## 5-Hydroxyindole sulfate

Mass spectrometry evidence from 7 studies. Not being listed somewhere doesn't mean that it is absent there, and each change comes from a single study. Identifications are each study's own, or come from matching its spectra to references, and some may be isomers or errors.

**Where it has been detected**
* blood plasma (Homo sapiens) | 6 studies
* urine (Homo sapiens) | 2 studies
* blood serum (Homo sapiens) | 1 study
* blood serum (Homo sapiens with Plasmodium falciparum) | 1 study